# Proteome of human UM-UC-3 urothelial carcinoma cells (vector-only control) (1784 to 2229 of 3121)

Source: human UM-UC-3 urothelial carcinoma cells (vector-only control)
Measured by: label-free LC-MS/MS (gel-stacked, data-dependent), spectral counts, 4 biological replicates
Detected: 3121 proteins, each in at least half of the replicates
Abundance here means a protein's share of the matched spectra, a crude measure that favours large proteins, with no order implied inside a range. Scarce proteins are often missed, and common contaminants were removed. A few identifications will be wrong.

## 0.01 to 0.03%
gene	protein_id	name
ABCF1	Q8NE71	ATP-binding cassette sub-family F member 1
ABHD14B	Q96IU4	Putative protein-lysine deacylase ABHD14B
ACAD11	Q709F0	Acyl-CoA dehydrogenase family member 11
ACTR10	Q9NZ32	Actin-related protein 10
ADAM9	Q13443	Disintegrin and metalloproteinase domain-containing protein 9
ADGRL2	O95490	Adhesion G protein-coupled receptor L2
AFG2A	Q8NB90	ATPase family gene 2 protein homolog A
AMDHD2	Q9Y303	N-acetylglucosamine-6-phosphate deacetylase
AMPD2	Q01433	AMP deaminase 2
ANAPC7	Q9UJX3	Anaphase-promoting complex subunit 7
ANKRD28	O15084	Serine/threonine-protein phosphatase 6 regulatory ankyrin repeat subunit A
ARFGAP3	Q9NP61	ADP-ribosylation factor GTPase-activating protein 3
ARFIP1	P53367	Arfaptin-1
ARMCX3	Q9UH62	Armadillo repeat-containing X-linked protein 3
ASCC2	Q9H1I8	Activating signal cointegrator 1 complex subunit 2
ASH2L	Q9UBL3	Set1/Ash2 histone methyltransferase complex subunit ASH2
ASPSCR1	Q9BZE9	Tether containing UBX domain for GLUT4
ATM	Q13315	Serine-protein kinase ATM
ATP5ME	P56385	ATP synthase F(0) complex subunit e, mitochondrial
ATP5MK	Q96IX5	ATP synthase F(0) complex subunit k, mitochondrial
ATR	Q13535	Serine/threonine-protein kinase ATR
AXL	P30530	Tyrosine-protein kinase receptor UFO
B4GALT1	P15291	Beta-1,4-galactosyltransferase 1
BANF1	O75531	Barrier-to-autointegration factor
BAZ1B	Q9UIG0	Tyrosine-protein kinase BAZ1B
BID	P55957	BH3-interacting domain death agonist
BIRC6	Q9NR09	Dual E2 ubiquitin-conjugating enzyme/E3 ubiquitin-protein ligase BIRC6
BLMH	Q13867	Bleomycin hydrolase
BRCC3	P46736	Lys-63-specific deubiquitinase BRCC36
BRD4	O60885	Bromodomain-containing protein 4
CAB39	Q9Y376	Calcium-binding protein 39
CAPN5	O15484	Calpain-5
CARM1	Q86X55	Histone-arginine methyltransferase CARM1
CAV2	P51636	Caveolin-2
CBX5	P45973	Chromobox protein homolog 5
CCDC124	Q96CT7	Coiled-coil domain-containing protein 124
CCDC22	O60826	Coiled-coil domain-containing protein 22
CD2BP2	O95400	CD2 antigen cytoplasmic tail-binding protein 2
CDC40	O60508	Pre-mRNA-processing factor 17
CDK4	P11802	Cyclin-dependent kinase 4
CDV3	Q9UKY7	Protein CDV3 homolog
CHAF1B	Q13112	Chromatin assembly factor 1 subunit B
CHCHD3	Q9NX63	MICOS complex subunit MIC19
CHID1	Q9BWS9	Chitinase domain-containing protein 1
CIRBP	Q14011	Cold-inducible RNA-binding protein
CLASP1	Q7Z460	CLIP-associating protein 1
CLIP1	P30622	CAP-Gly domain-containing linker protein 1
CNN2	Q99439	Calponin-2
CNP	P09543	2',3'-cyclic-nucleotide 3'-phosphodiesterase
COMMD4	Q9H0A8	COMM domain-containing protein 4
COMMD9	Q9P000	COMM domain-containing protein 9
COPS3	Q9UNS2	COP9 signalosome complex subunit 3
COX4I1	P13073	Cytochrome c oxidase subunit 4 isoform 1, mitochondrial
CPSF7	Q8N684	Cleavage and polyadenylation specificity factor subunit 7
CRABP2	P29373	Cellular retinoic acid-binding protein 2
CRYZ	Q08257	Quinone oxidoreductase
CSNK1A1	P48729	Casein kinase I isoform alpha
CSNK2A2	P19784	Casein kinase II subunit alpha'
CSNK2B	P67870	Casein kinase II subunit beta
CSTF2	P33240	Cleavage stimulation factor subunit 2
CTSC	P53634	Dipeptidyl peptidase 1
CTU2	Q2VPK5	Cytoplasmic tRNA 2-thiolation protein 2
DCTN3	O75935	Dynactin subunit 3
DDT	P30046	D-dopachrome decarboxylase
DDX41	Q9UJV9	Probable ATP-dependent RNA helicase DDX41
DHCR24	Q15392	Delta(24)-sterol reductase
DHCR7	Q9UBM7	7-dehydrocholesterol reductase
DHFR	P00374	Dihydrofolate reductase
DHRS7	Q9Y394	Dehydrogenase/reductase SDR family member 7
DHX29	Q7Z478	ATP-dependent RNA helicase DHX29
DHX37	Q8IY37	Probable ATP-dependent RNA helicase DHX37
DNAAF10	Q96MX6	Dynein axonemal assembly factor 10
DNAJB4	Q9UDY4	DnaJ homolog subfamily B member 4
DNPEP	Q9ULA0	Aspartyl aminopeptidase
DOCK10	Q96BY6	Dedicator of cytokinesis protein 10
DOLPP1	Q86YN1	Dolichyldiphosphatase 1
DRG2	P55039	Developmentally-regulated GTP-binding protein 2
DTD1	Q8TEA8	D-aminoacyl-tRNA deacylase 1
ECI2	O75521	Enoyl-CoA delta isomerase 2
EEF1A2	Q05639	Elongation factor 1-alpha 2
EEF1E1	O43324	Eukaryotic translation elongation factor 1 epsilon-1
EHBP1L1	Q8N3D4	EH domain-binding protein 1-like protein 1
EHD4	Q9H223	EH domain-containing protein 4
EIF4G3	O43432	Eukaryotic translation initiation factor 4 gamma 3
ELP3	Q9H9T3	Elongator complex protein 3
EMC10	Q5UCC4	ER membrane protein complex subunit 10
EMC3	Q9P0I2	ER membrane protein complex subunit 3
EPN2	O95208	Epsin-2
EPS15L1	Q9UBC2	Epidermal growth factor receptor substrate 15-like 1
ERC1	Q8IUD2	ELKS/Rab6-interacting/CAST family member 1
EXOC5	O00471	Exocyst complex component 5
EXOSC2	Q13868	Exosome complex component RRP4
EXOSC9	Q06265	Exosome complex component RRP45
FAM98A	Q8NCA5	Protein FAM98A
FBXO7	Q9Y3I1	F-box only protein 7
FIS1	Q9Y3D6	Mitochondrial fission 1 protein
FKBP1A	P62942	Peptidyl-prolyl cis-trans isomerase FKBP1A
FOXRED1	Q96CU9	FAD-dependent oxidoreductase domain-containing protein 1
FXR2	P51116	RNA-binding protein FXR2
GATAD2B	Q8WXI9	Transcriptional repressor p66-beta
GMFB	P60983	Glia maturation factor beta
GMPPA	Q96IJ6	Mannose-1-phosphate guanylyltransferase regulatory subunit alpha
GNE	Q9Y223	Bifunctional UDP-N-acetylglucosamine 2-epimerase/N-acetylmannosamine kinase
GNPNAT1	Q96EK6	Glucosamine 6-phosphate N-acetyltransferase
GOLPH3	Q9H4A6	Golgi phosphoprotein 3
GTF2H1	P32780	General transcription factor IIH subunit 1
GTPBP1	O00178	GTP-binding protein 1
GTPBP10	A4D1E9	GTP-binding protein 10
GTPBP4	Q9BZE4	GTP-binding protein 4
GUSB	P08236	Beta-glucuronidase
H1-10	Q92522	Histone H1.10
HDHD5	Q9BXW7	Haloacid dehalogenase-like hydrolase domain-containing 5
HEATR3	Q7Z4Q2	HEAT repeat-containing protein 3
HECTD1	Q9ULT8	E3 ubiquitin-protein ligase HECTD1
HIBCH	Q6NVY1	3-hydroxyisobutyryl-CoA hydrolase, mitochondrial
HMBS	P08397	Porphobilinogen deaminase
HMGCL	P35914	Hydroxymethylglutaryl-CoA lyase, mitochondrial
HMMR	O75330	Hyaluronan mediated motility receptor
HPCAL1	P37235	Hippocalcin-like protein 1
HSD17B12	Q53GQ0	Very-long-chain 3-oxoacyl-CoA reductase
HTRA2	O43464	Serine protease HTRA2, mitochondrial
IFI35	P80217	Interferon-induced 35 kDa protein
IMP3	Q9NV31	U3 small nucleolar ribonucleoprotein protein IMP3
IMPA1	P29218	Inositol monophosphatase 1
INTS1	Q8N201	Integrator complex subunit 1
INTS3	Q68E01	Integrator complex subunit 3
INTS4	Q96HW7	Integrator complex subunit 4
INTS5	Q6P9B9	Integrator complex subunit 5
ITGA5	P08648	Integrin alpha-5
KIF11	P52732	Kinesin-like protein KIF11
KIF2A	O00139	Kinesin-like protein KIF2A
LARP4	Q71RC2	La-related protein 4
LIG3	P49916	DNA ligase 3
LIN7C	Q9NUP9	Protein lin-7 homolog C
LNPEP	Q9UIQ6	Leucyl-cystinyl aminopeptidase
LPP	Q93052	Lipoma-preferred partner
LSM2	Q9Y333	U6 snRNA-associated Sm-like protein LSm2
LSM3	P62310	U6 snRNA-associated Sm-like protein LSm3
LTN1	O94822	E3 ubiquitin-protein ligase listerin
LUC7L3	O95232	Luc7-like protein 3
LUZP1	Q86V48	Leucine zipper protein 1
LYPLA1	O75608	Acyl-protein thioesterase 1
MAD2L1	Q13257	Mitotic spindle assembly checkpoint protein MAD2A
MAGOH	P61326	Protein mago nashi homolog
MAK16	Q9BXY0	Protein MAK16 homolog
MAP2K1	Q02750	Dual specificity mitogen-activated protein kinase kinase 1
MCAT	Q8IVS2	Malonyl-CoA-acyl carrier protein transacylase, mitochondrial
MCTS1	Q9ULC4	Malignant T-cell-amplified sequence 1
MDP1	Q86V88	Magnesium-dependent phosphatase 1
MET	P08581	Hepatocyte growth factor receptor
MGME1	Q9BQP7	Mitochondrial genome maintenance exonuclease 1
MGST1	P10620	Microsomal glutathione S-transferase 1
MGST3	O14880	Glutathione S-transferase 3, mitochondrial
MICAL1	Q8TDZ2	[F-actin]-monooxygenase MICAL1
MLH1	P40692	DNA mismatch repair protein Mlh1
MON2	Q7Z3U7	Protein MON2 homolog
MPDU1	O75352	Mannose-P-dolichol utilization defect 1 protein
MRPL10	Q7Z7H8	Large ribosomal subunit protein uL10m
MRPL12	P52815	Large ribosomal subunit protein bL12m
MRPL16	Q9NX20	Large ribosomal subunit protein uL16m
MRPL23	Q16540	Large ribosomal subunit protein uL23m
MRPL24	Q96A35	Large ribosomal subunit protein uL24m
MRPL3	P09001	Large ribosomal subunit protein uL3m
MRPL45	Q9BRJ2	Large ribosomal subunit protein mL45
MRPL47	Q9HD33	Large ribosomal subunit protein uL29m
MRPL49	Q13405	Large ribosomal subunit protein mL49
MRPL58	Q14197	Large ribosomal subunit protein mL62
MRPL9	Q9BYD2	Large ribosomal subunit protein bL9m
MRPS17	Q9Y2R5	Small ribosomal subunit protein uS17m
MRPS30	Q9NP92	Large ribosomal subunit protein mL65
MRPS35	P82673	Small ribosomal subunit protein mS35
MSTO1	Q9BUK6	Protein misato homolog 1
NBAS	A2RRP1	NBAS subunit of NRZ tethering complex
NCAPH	Q15003	Condensin complex subunit 2
NDC80	O14777	Kinetochore protein NDC80 homolog
NDUFA11	Q86Y39	NADH dehydrogenase [ubiquinone] 1 alpha subcomplex subunit 11
NDUFA5	Q16718	NADH dehydrogenase [ubiquinone] 1 alpha subcomplex subunit 5
NDUFAF7	Q7L592	Protein arginine methyltransferase NDUFAF7, mitochondrial
NDUFB9	Q9Y6M9	NADH dehydrogenase [ubiquinone] 1 beta subcomplex subunit 9
NDUFS2	O75306	NADH dehydrogenase [ubiquinone] iron-sulfur protein 2, mitochondrial
NDUFV2	P19404	NADH dehydrogenase [ubiquinone] flavoprotein 2, mitochondrial
NEDD8	Q15843	Ubiquitin-like protein NEDD8
NFU1	Q9UMS0	NFU1 iron-sulfur cluster scaffold homolog, mitochondrial
NHLRC2	Q8NBF2	NHL repeat-containing protein 2
NOSIP	Q9Y314	Nitric oxide synthase-interacting protein
NOTCH2	Q04721	Neurogenic locus notch homolog protein 2
NRAS	P01111	GTPase NRas
NSA2	O95478	Ribosome biogenesis protein NSA2 homolog
NTMT1	Q9BV86	N-terminal Xaa-Pro-Lys N-methyltransferase 1
NUDT3	O95989	Diphosphoinositol polyphosphate phosphohydrolase 1
NUTF2	P61970	Nuclear transport factor 2
OGFOD1	Q8N543	Prolyl 3-hydroxylase OGFOD1
ORC4	O43929	Origin recognition complex subunit 4
OSBPL11	Q9BXB4	Oxysterol-binding protein-related protein 11
OXCT1	P55809	Succinyl-CoA:3-ketoacid coenzyme A transferase 1, mitochondrial
PABPN1	Q86U42	Polyadenylate-binding protein 2
PACSIN2	Q9UNF0	Protein kinase C and casein kinase substrate in neurons protein 2
PAIP1	Q9H074	Polyadenylate-binding protein-interacting protein 1
PAK1IP1	Q9NWT1	p21-activated protein kinase-interacting protein 1
PAPSS1	O43252	Bifunctional 3'-phosphoadenosine 5'-phosphosulfate synthase 1
PARD3	Q8TEW0	Partitioning defective 3 homolog
PBK	Q96KB5	Lymphokine-activated killer T-cell-originated protein kinase
PCID2	Q5JVF3	PCI domain-containing protein 2
PCMT1	P22061	Protein-L-isoaspartate(D-aspartate) O-methyltransferase
PDCD4	Q53EL6	Programmed cell death protein 4
PDIA5	Q14554	Protein disulfide-isomerase A5
PFDN4	Q9NQP4	Prefoldin subunit 4
PGM2	Q96G03	Phosphopentomutase
PGM3	O95394	Phosphoacetylglucosamine mutase
PHF5A	Q7RTV0	PHD finger-like domain-containing protein 5A
PI4K2A	Q9BTU6	Phosphatidylinositol 4-kinase type 2-alpha
PNN	Q9H307	Pinin
PNO1	Q9NRX1	RNA-binding protein PNO1
PNPLA6	Q8IY17	Patatin-like phospholipase domain-containing protein 6
PNPO	Q9NVS9	Pyridoxine-5'-phosphate oxidase
POFUT2	Q9Y2G5	GDP-fucose protein O-fucosyltransferase 2
POLE	Q07864	DNA polymerase epsilon catalytic subunit A
POLR2E	P19388	DNA-directed RNA polymerases I, II, and III subunit RPABC1
PPIC	P45877	Peptidyl-prolyl cis-trans isomerase C
PPIL4	Q8WUA2	Peptidyl-prolyl cis-trans isomerase-like 4
PPP1R12A	O14974	Protein phosphatase 1 regulatory subunit 12A
PPP1R7	Q15435	Protein phosphatase 1 regulatory subunit 7
PPP2R1B	P30154	Serine/threonine-protein phosphatase 2A 65 kDa regulatory subunit A beta isoform
PRKAA1	Q13131	5'-AMP-activated protein kinase catalytic subunit alpha-1
PRPSAP1	Q14558	Phosphoribosyl pyrophosphate synthase-associated protein 1
PRPSAP2	O60256	Phosphoribosyl pyrophosphate synthase-associated protein 2
PTPA	Q15257	Serine/threonine-protein phosphatase 2A activator
PTPN1	P18031	Tyrosine-protein phosphatase non-receptor type 1
PXN	P49023	Paxillin
PYCR1	P32322	Pyrroline-5-carboxylate reductase 1, mitochondrial
PYCR3	Q53H96	Pyrroline-5-carboxylate reductase 3
RAB1B	Q9H0U4	Ras-related protein Rab-1B
RAB5A	P20339	Ras-related protein Rab-5A
RAD21	O60216	Double-strand-break repair protein rad21 homolog
RALB	P11234	Ras-related protein Ral-B
RANBP3	Q9H6Z4	Ran-binding protein 3
RBBP5	Q15291	Retinoblastoma-binding protein 5
RBM10	P98175	RNA-binding protein 10
RBM26	Q5T8P6	RNA-binding protein 26
RBM27	Q9P2N5	RNA-binding protein 27
RBMS1	P29558	RNA-binding motif, single-stranded-interacting protein 1
RCL1	Q9Y2P8	RNA 3'-terminal phosphate cyclase-like protein
RCOR1	Q9UKL0	REST corepressor 1
RING1	Q06587	E3 ubiquitin-protein ligase RING1
RIOK2	Q9BVS4	Serine/threonine-protein kinase RIO2
RIPK1	Q13546	Receptor-interacting serine/threonine-protein kinase 1
RNPS1	Q15287	RNA-binding protein with serine-rich domain 1
RPA3	P35244	Replication protein A 14 kDa subunit
RPL26	P61254	Large ribosomal subunit protein uL24
RPL27	P61353	Large ribosomal subunit protein eL27
RPL37A	P61513	Large ribosomal subunit protein eL43
RPP40	O75818	Ribonuclease P protein subunit p40
RSL1D1	O76021	Ribosomal L1 domain-containing protein 1
S100A10	P60903	Protein S100-A10
S100A16	Q96FQ6	Protein S100-A16
SACM1L	Q9NTJ5	Phosphatidylinositol-3-phosphatase SAC1
SAMM50	Q9Y512	Sorting and assembly machinery component 50 homolog
SCCPDH	Q8NBX0	Saccharopine dehydrogenase-like oxidoreductase
SCD	O00767	Stearoyl-CoA desaturase
SEC24A	O95486	Protein transport protein Sec24A
SETD3	Q86TU7	Actin-histidine N-methyltransferase
SGPL1	O95470	Sphingosine-1-phosphate lyase 1
SLC16A1	P53985	Monocarboxylate transporter 1
SLC29A1	Q99808	Equilibrative nucleoside transporter 1
SLC35A4	L0R6Q1	SLC35A4 upstream open reading frame protein
SLC38A2	Q96QD8	Sodium-coupled neutral amino acid symporter 2
SLC4A1AP	Q9BWU0	Kanadaptin
SLC7A5	Q01650	Large neutral amino acids transporter small subunit 1
SLK	Q9H2G2	STE20-like serine/threonine-protein kinase
SMARCA1	P28370	SWI/SNF-related matrix-associated actin-dependent regulator of chromatin subfamily A member 1
SMNDC1	O75940	Survival of motor neuron-related-splicing factor 30
SNRPB2	P08579	U2 small nuclear ribonucleoprotein B''
SNTB2	Q13425	Beta-2-syntrophin
SNX6	Q9UNH7	Sorting nexin-6
SP100	P23497	Nuclear autoantigen Sp-100
SPRYD4	Q8WW59	SPRY domain-containing protein 4
SRR	Q9GZT4	Serine racemase
SRSF5	Q13243	Serine/arginine-rich splicing factor 5
SSU72	Q9NP77	RNA polymerase II subunit A C-terminal domain phosphatase SSU72
STX12	Q86Y82	Syntaxin-12
STX7	O15400	Syntaxin-7
SUCLA2	Q9P2R7	Succinate--CoA ligase [ADP-forming] subunit beta, mitochondrial
SUMF2	Q8NBJ7	Inactive C-alpha-formylglycine-generating enzyme 2
SUPT6H	Q7KZ85	Transcription elongation factor SPT6
SYNJ2BP	P57105	Synaptojanin-2-binding protein
TCAF1	Q9Y4C2	TRPM8 channel-associated factor 1
TCOF1	Q13428	Treacle protein
TDP1	Q9NUW8	Tyrosyl-DNA phosphodiesterase 1
TFAM	Q00059	Transcription factor A, mitochondrial
TFG	Q92734	Protein TFG
TGFB1I1	O43294	Transforming growth factor beta-1-induced transcript 1 protein
THOC3	Q96J01	THO complex subunit 3
TMEM33	P57088	Transmembrane protein 33
TOP2B	Q02880	DNA topoisomerase 2-beta
TPD52	P55327	Tumor protein D52
TPD52L2	O43399	Tumor protein D54
TRIM33	Q9UPN9	E3 ubiquitin-protein ligase TRIM33
TRIP10	Q15642	Cdc42-interacting protein 4
TRIP6	Q15654	Thyroid receptor-interacting protein 6
TRNT1	Q96Q11	CCA tRNA nucleotidyltransferase 1, mitochondrial
TTN	Q8WZ42	Titin
TUBB4A	P04350	Tubulin beta-4A chain
TUBGCP2	Q9BSJ2	Gamma-tubulin complex component 2
UBAP2	Q5T6F2	Ubiquitin-associated protein 2
UBE2M	P61081	NEDD8-conjugating enzyme Ubc12
UCK2	Q9BZX2	Uridine-cytidine kinase 2
UGP2	Q16851	UTP--glucose-1-phosphate uridylyltransferase
UQCR10	Q9UDW1	Cytochrome b-c1 complex subunit 9
USP3	Q9Y6I4	Ubiquitin carboxyl-terminal hydrolase 3
USP33	Q8TEY7	Ubiquitin carboxyl-terminal hydrolase 33
VAMP3	Q15836	Vesicle-associated membrane protein 3
VCPIP1	Q96JH7	Deubiquitinating protein VCPIP1
VPS26A	O75436	Vacuolar protein sorting-associated protein 26A
VRK1	Q99986	Serine/threonine-protein kinase VRK1
VWA8	A3KMH1	von Willebrand factor A domain-containing protein 8
WASHC2A	Q641Q2	WASH complex subunit 2A
WASHC5	Q12768	WASH complex subunit 5
WDR11	Q9BZH6	WD repeat-containing protein 11
WDR82	Q6UXN9	WD repeat-containing protein 82
YKT6	O15498	Synaptobrevin homolog YKT6
ZFAND1	Q8TCF1	AN1-type zinc finger protein 1
ZMPSTE24	O75844	CAAX prenyl protease 1 homolog
ZMYM3	Q14202	Zinc finger MYM-type protein 3
ZNF207	O43670	BUB3-interacting and GLEBS motif-containing protein ZNF207
ZPR1	O75312	Zinc finger protein ZPR1
ZWILCH	Q9H900	Protein zwilch homolog

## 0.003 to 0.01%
symbol	accession	protein_name
AARS2	Q5JTZ9	Alanine--tRNA ligase, mitochondrial
ACTBL2	Q562R1	Beta-actin-like protein 2
ADGRE5	P48960	Adhesion G protein-coupled receptor E5
AFDN	P55196	Afadin
AGL	P35573	Glycogen debranching enzyme
AKAP8	O43823	A-kinase anchor protein 8
ALG11	Q2TAA5	GDP-Man:Man(3)GlcNAc(2)-PP-Dol alpha-1,2-mannosyltransferase
AMFR	Q9UKV5	E3 ubiquitin-protein ligase AMFR
ANXA4	P09525	Annexin A4
ARMC10	Q8N2F6	Armadillo repeat-containing protein 10
BAZ1A	Q9NRL2	Bromodomain adjacent to zinc finger domain protein 1A
BOLA2	Q9H3K6	BolA-like protein 2
CASP8	Q14790	Caspase-8
CDC16	Q13042	Cell division cycle protein 16 homolog
CDC20	Q12834	Cell division cycle protein 20 homolog
CDK5	Q00535	Cyclin-dependent kinase 5
CHAMP1	Q96JM3	Chromosome alignment-maintaining phosphoprotein 1
CISD2	Q8N5K1	CDGSH iron-sulfur domain-containing protein 2
CMAS	Q8NFW8	N-acylneuraminate cytidylyltransferase
COG7	P83436	Conserved oligomeric Golgi complex subunit 7
CPD	O75976	Carboxypeptidase D
CPOX	P36551	Oxygen-dependent coproporphyrinogen-III oxidase, mitochondrial
CSTF1	Q05048	Cleavage stimulation factor subunit 1
DNAJC10	Q8IXB1	DnaJ homolog subfamily C member 10
DPH1	Q9BZG8	2-(3-amino-3-carboxypropyl)histidine synthase subunit 1
EIF4E2	O60573	Eukaryotic translation initiation factor 4E type 2
EMP3	P54852	Epithelial membrane protein 3
FAHD1	Q6P587	Oxaloacetate tautomerase FAHD1, mitochondrial
FBXL18	Q96ME1	F-box/LRR-repeat protein 18
FMR1	Q06787	Fragile X messenger ribonucleoprotein 1
GLMN	Q92990	Glomulin
GMPPB	Q9Y5P6	Mannose-1-phosphate guanylyltransferase catalytic subunit beta
HARS2	P49590	Histidine--tRNA ligase, mitochondrial
HLA-C	P10321	HLA class I histocompatibility antigen, C alpha chain
HMOX1	P09601	Heme oxygenase 1
HSD17B11	Q8NBQ5	Estradiol 17-beta-dehydrogenase 11
INTS11	Q5TA45	Integrator complex subunit 11
IRAK1	P51617	Interleukin-1 receptor-associated kinase 1
IRF2BP2	Q7Z5L9	Interferon regulatory factor 2-binding protein 2
JMJD6	Q6NYC1	Bifunctional arginine demethylase and lysyl-hydroxylase JMJD6
KDM2A	Q9Y2K7	Lysine-specific demethylase 2A
KIF20A	O95235	Kinesin-like protein KIF20A
KIF23	Q02241	Kinesin-like protein KIF23
LIMS1	P48059	LIM and senescent cell antigen-like-containing domain protein 1
MICU1	Q9BPX6	Calcium uptake protein 1, mitochondrial
MRI1	Q9BV20	Methylthioribose-1-phosphate isomerase
MRPL11	Q9Y3B7	Large ribosomal subunit protein uL11m
MRPL13	Q9BYD1	Large ribosomal subunit protein uL13m
MTA3	Q9BTC8	Metastasis-associated protein MTA3
MYO9B	Q13459	Unconventional myosin-IXb
NDUFAF3	Q9BU61	NADH dehydrogenase [ubiquinone] 1 alpha subcomplex assembly factor 3
NELFB	Q8WX92	Negative elongation factor B
NFKB1	P19838	Nuclear factor NF-kappa-B p105 subunit
NIT1	Q86X76	Deaminated glutathione amidase
NLE1	Q9NVX2	Notchless protein homolog 1
NOC3L	Q8WTT2	Nucleolar complex protein 3 homolog
NTPCR	Q9BSD7	Cancer-related nucleoside-triphosphatase
OTUD6B	Q8N6M0	Deubiquitinase OTUD6B
PALS1	Q8N3R9	Protein PALS1
PARL	Q9H300	Presenilin-associated rhomboid-like protein, mitochondrial
PAXBP1	Q9Y5B6	PAX3- and PAX7-binding protein 1
PCYT2	Q99447	Ethanolamine-phosphate cytidylyltransferase
PDHX	O00330	Pyruvate dehydrogenase protein X component, mitochondrial
PDPR	Q8NCN5	Pyruvate dehydrogenase phosphatase regulatory subunit, mitochondrial
PLBD1	Q6P4A8	Phospholipase B-like 1
PLCB1	Q9NQ66	1-phosphatidylinositol 4,5-bisphosphate phosphodiesterase beta-1
PML	P29590	Protein PML
POGLUT1	Q8NBL1	Protein O-glucosyltransferase 1
PPCS	Q9HAB8	Phosphopantothenate--cysteine ligase
PPM1F	P49593	Protein phosphatase 1F
PPP1CC	P36873	Serine/threonine-protein phosphatase PP1-gamma catalytic subunit
PPP2R5C	Q13362	Serine/threonine-protein phosphatase 2A 56 kDa regulatory subunit gamma isoform
PRPF38A	Q8NAV1	Pre-mRNA-splicing factor 38A
PRPS2	P11908	Ribose-phosphate pyrophosphokinase 2
PSMB7	Q99436	Proteasome subunit beta type-7
PTBP2	Q9UKA9	Polypyrimidine tract-binding protein 2
QTRT2	Q9H974	Queuine tRNA-ribosyltransferase accessory subunit 2
RBFOX2	O43251	RNA binding protein fox-1 homolog 2
RIDA	P52758	2-iminobutanoate/2-iminopropanoate deaminase
RIN1	Q13671	Ras and Rab interactor 1
RNF14	Q9UBS8	E3 ubiquitin-protein ligase RNF14
RNF214	Q8ND24	RING finger protein 214
RNF40	O75150	E3 ubiquitin-protein ligase BRE1B
RNGTT	O60942	mRNA-capping enzyme
RPA2	P15927	Replication protein A 32 kDa subunit
RPS26	P62854	Small ribosomal subunit protein eS26
RRP1	P56182	Ribosomal RNA processing protein 1 homolog A
RSF1	Q96T23	Remodeling and spacing factor 1
SDF2L1	Q9HCN8	Stromal cell-derived factor 2-like protein 1
SLC4A7	Q9Y6M7	Sodium bicarbonate cotransporter 3
SMARCD2	Q92925	SWI/SNF-related matrix-associated actin-dependent regulator of chromatin subfamily D member 2
SPTLC1	O15269	Serine palmitoyltransferase 1
STAM2	O75886	Signal transducing adapter molecule 2
STX10	O60499	Syntaxin-10
SUPT4H1	P63272	Transcription elongation factor SPT4
TBCE	Q15813	Tubulin-specific chaperone E
TBK1	Q9UHD2	Serine/threonine-protein kinase TBK1
TECR	Q9NZ01	Very-long-chain enoyl-CoA reductase
TGFB1	P01137	Transforming growth factor beta-1 proprotein
THG1L	Q9NWX6	Probable tRNA(His) guanylyltransferase
TIPRL	O75663	TIP41-like protein
TMED9	Q9BVK6	Transmembrane emp24 domain-containing protein 9
TMX3	Q96JJ7	Protein disulfide-isomerase TMX3
TOE1	Q96GM8	Target of EGR1 protein 1
TP53I3	Q53FA7	Quinone oxidoreductase PIG3
TXLNA	P40222	Alpha-taxilin
UBASH3B	Q8TF42	Ubiquitin-associated and SH3 domain-containing protein B
UBQLN2	Q9UHD9	Ubiquilin-2
UBR7	Q8N806	Putative E3 ubiquitin-protein ligase UBR7
UCHL3	P15374	Ubiquitin carboxyl-terminal hydrolase isozyme L3
UTP25	Q68CQ4	U3 small nucleolar RNA-associated protein 25 homolog
VPS11	Q9H270	Vacuolar protein sorting-associated protein 11 homolog
VPS33A	Q96AX1	Vacuolar protein sorting-associated protein 33A
VPS35L	Q7Z3J2	VPS35 endosomal protein-sorting factor-like
VPS51	Q9UID3	Vacuolar protein sorting-associated protein 51 homolog
WBP11	Q9Y2W2	WW domain-binding protein 11
WDR70	Q9NW82	WD repeat-containing protein 70
ZC3H4	Q9UPT8	Zinc finger CCCH domain-containing protein 4
ZFPL1	O95159	Zinc finger protein-like 1
ZNF280C	Q8ND82	Zinc finger protein 280C